Protein composition of mouse liver from wild-type and Polrmt S582F knock-in mice (rows 1–223 of 4253)

Livers were collected from 15-week-old wild-type mice and from mice homozygous for the S582F substitution in POLRMT, the mitochondrial RNA polymerase that transcribes the mitochondrial genome. This knock-in models a dominant human disease variant that reduces mitochondrial transcript levels. Both genotypes are combined here to describe the liver proteome.

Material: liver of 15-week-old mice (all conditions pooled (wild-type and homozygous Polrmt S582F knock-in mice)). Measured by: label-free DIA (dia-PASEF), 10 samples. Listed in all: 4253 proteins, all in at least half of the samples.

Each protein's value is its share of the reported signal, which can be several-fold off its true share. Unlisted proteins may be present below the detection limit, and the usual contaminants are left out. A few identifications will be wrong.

| Rank | Symbol | Name | Abundance (%) | Detected in |
| --- | --- | --- | --- | --- |
| 1 | Hba | Hemoglobin subunit alpha | 2.1 | 10/10 |
| 2 | Cps1 | Carbamoyl-phosphate synthase [ammonia], mitochondrial | 1.5 | 10/10 |
| 3 | Bhmt | Betaine--homocysteine S-methyltransferase 1 | 1.5 | 10/10 |
| 4 | Fabp1 | Fatty acid-binding protein, liver | 1 | 10/10 |
| 5 | Actb/Actg1 | Actin, cytoplasmic 1 | 0.98 | 10/10 |
| 6 | Gsta3 | Glutathione S-transferase A3 | 0.84 | 10/10 |
| 7 | Acaa2 | 3-ketoacyl-CoA thiolase, mitochondrial | 0.82 | 10/10 |
| 8 | Ass1 | Argininosuccinate synthase | 0.8 | 10/10 |
| 9 | Eef1a1 | Elongation factor 1-alpha 1 | 0.74 | 10/10 |
| 10 | Hbb-b1 | Hemoglobin subunit beta-1 | 0.73 | 10/10 |
| 11 | H2bc18 | Histone H2B type 2-B | 0.72 | 10/10 |
| 12 | Gstp1 | Glutathione S-transferase P 1 | 0.67 | 10/10 |
| 13 | Gnmt | Glycine N-methyltransferase | 0.66 | 10/10 |
| 14 | Alb | Albumin | 0.64 | 10/10 |
| 15 | Gapdh | Glyceraldehyde-3-phosphate dehydrogenase | 0.64 | 10/10 |
| 16 | Sod1 | Superoxide dismutase [Cu-Zn] | 0.63 | 10/10 |
| 17 | Rgn | Regucalcin | 0.62 | 10/10 |
| 18 | Atp5f1b | ATP synthase F(1) complex catalytic subunit beta, mitochondrial | 0.61 | 10/10 |
| 19 | H2ac4/H2ac6/H2ac7/… | Histone H2A type 1-B | 0.6 | 10/10 |
| 20 | Aldob | Fructose-bisphosphate aldolase B | 0.59 | 10/10 |
| 21 | Arg1 | Arginase-1 | 0.58 | 10/10 |
| 22 | Selenbp2 | Selenium-binding protein 2 | 0.57 | 10/10 |
| 23 | Rida | 2-iminobutanoate/2-iminopropanoate deaminase | 0.56 | 10/10 |
| 24 | Ppia | Peptidyl-prolyl cis-trans isomerase A | 0.56 | 10/10 |
| 25 | Gstm1 | Glutathione S-transferase Mu 1 | 0.54 | 10/10 |
| 26 | Hspe1 | 10 kDa heat shock protein, mitochondrial | 0.53 | 10/10 |
| 27 | H4c1 | Histone H4 | 0.51 | 10/10 |
| 28 | Scp2 | Sterol carrier protein 2 | 0.5 | 10/10 |
| 29 | Ahcy | Adenosylhomocysteinase | 0.49 | 10/10 |
| 30 | Mdh1 | Malate dehydrogenase, cytoplasmic | 0.49 | 10/10 |
| 31 | Atp5f1a | ATP synthase F(1) complex subunit alpha, mitochondrial | 0.48 | 10/10 |
| 32 | Fah | Fumarylacetoacetase | 0.46 | 10/10 |
| 33 | Prdx1 | Peroxiredoxin-1 | 0.46 | 10/10 |
| 34 | Aldh2 | Aldehyde dehydrogenase, mitochondrial | 0.44 | 10/10 |
| 35 | Krt18 | Keratin, type I cytoskeletal 18 | 0.43 | 10/10 |
| 36 | H1-1 | Histone H1.1 | 0.43 | 10/10 |
| 37 | Adh1 | Alcohol dehydrogenase 1 | 0.42 | 10/10 |
| 38 | Eno1 | Alpha-enolase | 0.41 | 10/10 |
| 39 | Ca3 | Carbonic anhydrase 3 | 0.41 | 10/10 |
| 40 | Aldh1l1 | Cytosolic 10-formyltetrahydrofolate dehydrogenase | 0.41 | 10/10 |
| 41 | Cat | Catalase | 0.39 | 10/10 |
| 42 | Prdx6 | Peroxiredoxin-6 | 0.37 | 10/10 |
| 43 | Aldh1a1 | Aldehyde dehydrogenase 1A1 | 0.36 | 10/10 |
| 44 | Acat1 | Acetyl-CoA acetyltransferase, mitochondrial | 0.36 | 10/10 |
| 45 | P4hb | Protein disulfide-isomerase | 0.36 | 10/10 |
| 46 | Mif | Macrophage migration inhibitory factor | 0.35 | 10/10 |
| 47 | Hspd1 | 60 kDa heat shock protein, mitochondrial | 0.35 | 10/10 |
| 48 | Hspa5 | Endoplasmic reticulum chaperone BiP | 0.34 | 10/10 |
| 49 | Haao | 3-hydroxyanthranilate 3,4-dioxygenase | 0.34 | 10/10 |
| 50 | Hadh | Hydroxyacyl-coenzyme A dehydrogenase, mitochondrial | 0.33 | 10/10 |
| 51 | Mup2 | Major urinary protein 2 | 0.33 | 10/10 |
| 52 | Mdh2 | Malate dehydrogenase, mitochondrial | 0.32 | 10/10 |
| 53 | Tkfc | Triokinase/FMN cyclase | 0.32 | 10/10 |
| 54 | Gpx1 | Glutathione peroxidase 1 | 0.32 | 10/10 |
| 55 | Fbp1 | Fructose-1,6-bisphosphatase 1 | 0.32 | 10/10 |
| 56 | Prdx5 | Peroxiredoxin-5, mitochondrial | 0.32 | 10/10 |
| 57 | H3-5/H3c1/H3c2/… | Histone H3.3C | 0.32 | 10/10 |
| 58 | Mat1a | S-adenosylmethionine synthase isoform type-1 | 0.31 | 10/10 |
| 59 | Dbi | Acyl-CoA-binding protein | 0.31 | 10/10 |
| 60 | Mup17 | Major urinary protein 17 | 0.31 | 10/10 |
| 61 | Hspa8 | Heat shock cognate 71 kDa protein | 0.3 | 10/10 |
| 62 | Glud1 | Glutamate dehydrogenase 1, mitochondrial | 0.29 | 10/10 |
| 63 | Ces3a | Carboxylesterase 3A | 0.29 | 10/10 |
| 64 | Glul | Glutamine synthetase | 0.28 | 10/10 |
| 65 | Got2 | Aspartate aminotransferase, mitochondrial | 0.28 | 10/10 |
| 66 | Glo1 | Lactoylglutathione lyase | 0.28 | 10/10 |
| 67 | Akr1c6 | Estradiol 17 beta-dehydrogenase 5 | 0.28 | 10/10 |
| 68 | Atp5f1d | ATP synthase F(1) complex subunit delta, mitochondrial | 0.27 | 10/10 |
| 69 | Idh1 | Isocitrate dehydrogenase [NADP] cytoplasmic | 0.26 | 10/10 |
| 70 | Apoa1 | Apolipoprotein A-I | 0.26 | 10/10 |
| 71 | Hmgcs2 | Hydroxymethylglutaryl-CoA synthase, mitochondrial | 0.26 | 10/10 |
| 72 | Otc | Ornithine transcarbamylase, mitochondrial | 0.26 | 10/10 |
| 73 | Mup1 | Major urinary protein 1 | 0.26 | 9/10 |
| 74 | Ldha | L-lactate dehydrogenase A chain | 0.26 | 10/10 |
| 75 | Etfb | Electron transfer flavoprotein subunit beta | 0.26 | 10/10 |
| 76 | Ces1f | Carboxylesterase 1F | 0.25 | 10/10 |
| 77 | Sord | Sorbitol dehydrogenase | 0.25 | 10/10 |
| 78 | Ddt | D-dopachrome decarboxylase | 0.25 | 10/10 |
| 79 | Hint1 | Adenosine 5'-monophosphoramidase HINT1 | 0.25 | 10/10 |
| 80 | Etfa | Electron transfer flavoprotein subunit alpha, mitochondrial | 0.24 | 10/10 |
| 81 | Tpi1 | Triosephosphate isomerase | 0.24 | 10/10 |
| 82 | Gstz1 | Maleylacetoacetate isomerase | 0.24 | 10/10 |
| 83 | Rplp1 | Large ribosomal subunit protein P1 | 0.24 | 10/10 |
| 84 | Uox | Uricase | 0.23 | 10/10 |
| 85 | Prdx2 | Peroxiredoxin-2 | 0.22 | 10/10 |
| 86 | Pgk1 | Phosphoglycerate kinase 1 | 0.22 | 10/10 |
| 87 | Suclg1 | Succinate--CoA ligase [ADP/GDP-forming] subunit alpha, mitochondrial | 0.22 | 10/10 |
| 88 | Tkt | Transketolase | 0.21 | 10/10 |
| 89 | Abhd14b | Putative protein-lysine deacylase ABHD14B | 0.21 | 10/10 |
| 90 | Khk | Ketohexokinase | 0.21 | 10/10 |
| 91 | Echs1 | Enoyl-CoA hydratase, mitochondrial | 0.21 | 10/10 |
| 92 | Krt8 | Keratin, type II cytoskeletal 8 | 0.21 | 10/10 |
| 93 | Pc | Pyruvate carboxylase, mitochondrial | 0.2 | 10/10 |
| 94 | Aldh6a1 | Methylmalonate-semialdehyde/malonate-semialdehyde dehydrogenase [acylating], mitochondrial | 0.2 | 10/10 |
| 95 | Dmgdh | Dimethylglycine dehydrogenase, mitochondrial | 0.2 | 10/10 |
| 96 | Sardh | Sarcosine dehydrogenase, mitochondrial | 0.19 | 10/10 |
| 97 | Tuba4a | Tubulin alpha-4A chain | 0.19 | 10/10 |
| 98 | Asl | Argininosuccinate lyase | 0.19 | 10/10 |
| 99 | Qdpr | Dihydropteridine reductase | 0.19 | 10/10 |
| 100 | Hsp90ab1 | Heat shock protein HSP 90-beta | 0.18 | 10/10 |
| 101 | Hspa9 | Stress-70 protein, mitochondrial | 0.18 | 10/10 |
| 102 | H1-4 | Histone H1.4 | 0.17 | 10/10 |
| 103 | Pklr | Pyruvate kinase PKLR | 0.17 | 10/10 |
| 104 | Pbld2 | Phenazine biosynthesis-like domain-containing protein 2 | 0.17 | 10/10 |
| 105 | Aco2 | Aconitate hydratase, mitochondrial | 0.16 | 10/10 |
| 106 | Cyb5a | Cytochrome b5 | 0.16 | 10/10 |
| 107 | Hsp90b1 | Endoplasmin | 0.16 | 10/10 |
| 108 | Hpd | 4-hydroxyphenylpyruvate dioxygenase | 0.16 | 10/10 |
| 109 | Rps21 | Small ribosomal subunit protein eS21 | 0.16 | 10/10 |
| 110 | Pah | Phenylalanine-4-hydroxylase | 0.16 | 10/10 |
| 111 | Uqcrc2 | Cytochrome b-c1 complex subunit 2, mitochondrial | 0.15 | 10/10 |
| 112 | Adk | Adenosine kinase | 0.15 | 10/10 |
| 113 | Mtatp8 | ATP synthase F(0) complex subunit 8 | 0.15 | 10/10 |
| 114 | Deptor | DEP domain-containing mTOR-interacting protein | 0.15 | 10/10 |
| 115 | Cfl1 | Cofilin-1 | 0.15 | 10/10 |
| 116 | Pdia3 | Protein disulfide-isomerase A3 | 0.15 | 10/10 |
| 117 | Nme1 | Nucleoside diphosphate kinase A | 0.15 | 10/10 |
| 118 | Acaa1b | 3-ketoacyl-CoA thiolase B, peroxisomal | 0.15 | 10/10 |
| 119 | Fh | Fumarate hydratase, mitochondrial | 0.15 | 10/10 |
| 120 | Inmt | Indolethylamine N-methyltransferase | 0.15 | 10/10 |
| 121 | Mgst1 | Microsomal glutathione S-transferase 1 | 0.14 | 10/10 |
| 122 | Gcdh | Glutaryl-CoA dehydrogenase, mitochondrial | 0.14 | 10/10 |
| 123 | Apoa2 | Apolipoprotein A-II | 0.14 | 10/10 |
| 124 | Pfn1 | Profilin-1 | 0.14 | 10/10 |
| 125 | Hpx | Hemopexin | 0.14 | 10/10 |
| 126 | Acads | Short-chain specific acyl-CoA dehydrogenase, mitochondrial | 0.14 | 10/10 |
| 127 | Ephx2 | Bifunctional epoxide hydrolase 2 | 0.14 | 10/10 |
| 128 | Fmo5 | Flavin-containing monooxygenase 5 | 0.14 | 10/10 |
| 129 | Rpl12 | Large ribosomal subunit protein uL11 | 0.14 | 10/10 |
| 130 | Gpt | Alanine aminotransferase 1 | 0.14 | 10/10 |
| 131 | Eef1d | Elongation factor 1-delta | 0.14 | 10/10 |
| 132 | Rpl22 | Large ribosomal subunit protein eL22 | 0.14 | 10/10 |
| 133 | Selenbp1 | Methanethiol oxidase | 0.13 | 10/10 |
| 134 | Tst | Thiosulfate sulfurtransferase | 0.13 | 10/10 |
| 135 | Esd | S-formylglutathione hydrolase | 0.13 | 10/10 |
| 136 | Ahsg | Alpha-2-HS-glycoprotein | 0.13 | 10/10 |
| 137 | Uqcrc1 | Cytochrome b-c1 complex subunit 1, mitochondrial | 0.13 | 10/10 |
| 138 | Nudt7 | Peroxisomal coenzyme A diphosphatase NUDT7 | 0.13 | 10/10 |
| 139 | Ces1d | Carboxylesterase 1D | 0.13 | 10/10 |
| 140 | Bphl | Serine hydrolase BPHL | 0.13 | 10/10 |
| 141 | Serpina3k | Serine protease inhibitor A3K | 0.13 | 10/10 |
| 142 | Rpl11 | Large ribosomal subunit protein uL5 | 0.13 | 10/10 |
| 143 | Eif4a1 | Eukaryotic initiation factor 4A-I | 0.13 | 10/10 |
| 144 | Calr | Calreticulin | 0.13 | 10/10 |
| 145 | Hadhb | Trifunctional enzyme subunit beta, mitochondrial | 0.13 | 10/10 |
| 146 | Cox6b1 | Cytochrome c oxidase subunit 6B1 | 0.13 | 10/10 |
| 147 | Sdhb | Succinate dehydrogenase [ubiquinone] iron-sulfur subunit, mitochondrial | 0.13 | 10/10 |
| 148 | Ces2e | Pyrethroid hydrolase Ces2e | 0.13 | 10/10 |
| 149 | Rpl6 | Large ribosomal subunit protein eL6 | 0.12 | 10/10 |
| 150 | Ces2a | Pyrethroid hydrolase Ces2a | 0.12 | 10/10 |
| 151 | Aldh4a1 | Delta-1-pyrroline-5-carboxylate dehydrogenase, mitochondrial | 0.12 | 10/10 |
| 152 | Prdx3 | Thioredoxin-dependent peroxide reductase, mitochondrial | 0.12 | 10/10 |
| 153 | Akr1a1 | Aldo-keto reductase family 1 member A1 | 0.12 | 10/10 |
| 154 | Rps12 | Small ribosomal subunit protein eS12 | 0.12 | 10/10 |
| 155 | Atp5pd | ATP synthase peripheral stalk subunit d, mitochondrial | 0.12 | 10/10 |
| 156 | Ugt2b17 | UDP-glucuronosyltransferase 2B17 | 0.12 | 10/10 |
| 157 | Hsd17b4 | Peroxisomal multifunctional enzyme type 2 | 0.12 | 10/10 |
| 158 | Hint2 | Adenosine 5'-monophosphoramidase HINT2 | 0.12 | 10/10 |
| 159 | Ivd | Isovaleryl-CoA dehydrogenase, mitochondrial | 0.12 | 10/10 |
| 160 | Got1 | Aspartate aminotransferase, cytoplasmic | 0.12 | 10/10 |
| 161 | Nipsnap1 | Protein NipSnap homolog 1 | 0.12 | 10/10 |
| 162 | Hnrnpk | Heterogeneous nuclear ribonucleoprotein K | 0.12 | 10/10 |
| 163 | Grhpr | Glyoxylate reductase/hydroxypyruvate reductase | 0.12 | 10/10 |
| 164 | Lap3 | Cytosol aminopeptidase | 0.12 | 10/10 |
| 165 | Slc25a3 | Solute carrier family 25 member 3 | 0.12 | 10/10 |
| 166 | Serpina1b | Alpha-1-antitrypsin 1-2 | 0.12 | 10/10 |
| 167 | Ppib | Peptidyl-prolyl cis-trans isomerase B | 0.12 | 10/10 |
| 168 | Urah | 5-hydroxyisourate hydrolase | 0.12 | 10/10 |
| 169 | Rpsa | Small ribosomal subunit protein uS2 | 0.12 | 10/10 |
| 170 | Cox5a | Cytochrome c oxidase subunit 5A, mitochondrial | 0.11 | 10/10 |
| 171 | Rpl3 | Large ribosomal subunit protein uL3 | 0.11 | 10/10 |
| 172 | Atp5me | ATP synthase F(0) complex subunit e, mitochondrial | 0.11 | 10/10 |
| 173 | Fdx1 | Adrenodoxin, mitochondrial | 0.11 | 10/10 |
| 174 | Trap1 | Heat shock protein 75 kDa, mitochondrial | 0.11 | 10/10 |
| 175 | Ftcd | Formimidoyltransferase-cyclodeaminase | 0.11 | 10/10 |
| 176 | Rpl23 | Large ribosomal subunit protein uL14 | 0.11 | 10/10 |
| 177 | Atp5f1c | ATP synthase F(1) complex subunit gamma, mitochondrial | 0.11 | 10/10 |
| 178 | Pygl | Glycogen phosphorylase, liver form | 0.11 | 10/10 |
| 179 | Actn4 | Alpha-actinin-4 | 0.11 | 10/10 |
| 180 | Stard10 | START domain-containing protein 10 | 0.11 | 10/10 |
| 181 | Rps8 | Small ribosomal subunit protein eS8 | 0.11 | 10/10 |
| 182 | Decr1 | 2,4-dienoyl-CoA reductase [(3E)-enoyl-CoA-producing], mitochondrial | 0.11 | 10/10 |
| 183 | Hgd | Homogentisate 1,2-dioxygenase | 0.11 | 10/10 |
| 184 | Rps6 | Small ribosomal subunit protein eS6 | 0.11 | 10/10 |
| 185 | Uqcrfs1 | Cytochrome b-c1 complex subunit Rieske, mitochondrial | 0.1 | 10/10 |
| 186 | Rdx | Radixin | 0.1 | 10/10 |
| 187 | Gpd1 | Glycerol-3-phosphate dehydrogenase [NAD(+)], cytoplasmic | 0.1 | 10/10 |
| 188 | Hadha | Trifunctional enzyme subunit alpha, mitochondrial | 0.1 | 10/10 |
| 189 | Cyp2d10 | Cytochrome P450 2D10 | 0.1 | 10/10 |
| 190 | Eef2 | Elongation factor 2 | 0.1 | 10/10 |
| 191 | Blvrb | Flavin reductase (NADPH) | 0.1 | 10/10 |
| 192 | Vcp | Transitional endoplasmic reticulum ATPase | 0.1 | 10/10 |
| 193 | Sdha | Succinate dehydrogenase [ubiquinone] flavoprotein subunit, mitochondrial | 0.1 | 10/10 |
| 194 | Ppa1 | Inorganic pyrophosphatase | 0.1 | 10/10 |
| 195 | Ywhae | 14-3-3 protein epsilon | 0.1 | 10/10 |
| 196 | Cyc1 | Cytochrome c1, heme protein, mitochondrial | 0.1 | 10/10 |
| 197 | Cth | Cystathionine gamma-lyase | 0.1 | 10/10 |
| 198 | Sod2 | Superoxide dismutase [Mn], mitochondrial | 0.1 | 10/10 |
| 199 | Rpl23a | Large ribosomal subunit protein uL23 | 0.1 | 10/10 |
| 200 | Timm13 | Mitochondrial import inner membrane translocase subunit Tim13 | 0.1 | 10/10 |
| 201 | Tubb4b | Tubulin beta-4B chain | 0.1 | 10/10 |
| 202 | Fasn | Fatty acid synthase | 0.1 | 10/10 |
| 203 | Shmt1 | Serine hydroxymethyltransferase, cytosolic | 0.1 | 10/10 |
| 204 | Rpl14 | Large ribosomal subunit protein eL14 | 0.1 | 10/10 |
| 205 | Suclg2 | Succinate--CoA ligase [GDP-forming] subunit beta, mitochondrial | 0.1 | 10/10 |
| 206 | Pcbp1 | Poly(rC)-binding protein 1 | 0.1 | 10/10 |
| 207 | Rps19 | Small ribosomal subunit protein eS19 | 0.099 | 10/10 |
| 208 | Atp5po | ATP synthase peripheral stalk subunit OSCP, mitochondrial | 0.098 | 10/10 |
| 209 | Pgam1 | Phosphoglycerate mutase 1 | 0.098 | 10/10 |
| 210 | Rps10 | Small ribosomal subunit protein eS10 | 0.097 | 10/10 |
| 211 | Hsd17b10 | 3-hydroxyacyl-CoA dehydrogenase type-2 | 0.096 | 10/10 |
| 212 | Uroc1 | Urocanate hydratase | 0.096 | 10/10 |
| 213 | Tubb5 | Tubulin beta-5 chain | 0.096 | 10/10 |
| 214 | Rps29 | Small ribosomal subunit protein uS14 | 0.095 | 10/10 |
| 215 | Atp5pb | ATP synthase peripheral stalk subunit b, mitochondrial | 0.095 | 10/10 |
| 216 | Myl6 | Myosin light polypeptide 6 | 0.094 | 10/10 |
| 217 | Acadm | Medium-chain specific acyl-CoA dehydrogenase, mitochondrial | 0.094 | 10/10 |
| 218 | Sec14l2 | SEC14-like protein 2 | 0.093 | 10/10 |
| 219 | Galk1 | Galactokinase | 0.092 | 10/10 |
| 220 | Slc25a5 | ADP/ATP translocase 2 | 0.092 | 10/10 |
| 221 | Cs | Citrate synthase, mitochondrial | 0.091 | 10/10 |
| 222 | Hacl1 | 2-hydroxyacyl-CoA lyase 1 | 0.091 | 10/10 |
| 223 | Adh5 | Alcohol dehydrogenase class-3 | 0.091 | 10/10 |

Hepatocyte functions dominate the top of the list: the urea cycle enzymes Cps1, Ass1 and Arg1, the methyl-group enzymes Bhmt, Gnmt and Ahcy, liver fatty acid-binding protein and several glutathione S-transferases. Hemoglobin ranks first because of blood retained in the organ.